# LOC121108097 (RNA helicase), Gallus gallus

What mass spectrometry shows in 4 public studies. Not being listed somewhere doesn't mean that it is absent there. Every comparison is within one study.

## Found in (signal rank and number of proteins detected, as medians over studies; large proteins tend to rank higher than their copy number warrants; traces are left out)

DT40 cells  #1000 of 4100 (1 study)
embryonic fibroblasts  #1200 of 2300 (1 study)
brain  #2100 of 6300 (1 study)
liver  #2600 of 5300 (1 study)

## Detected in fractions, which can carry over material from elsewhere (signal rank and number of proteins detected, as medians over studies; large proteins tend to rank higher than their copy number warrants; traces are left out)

DT40 cells, chromatin  #330 of 4200 (1 study)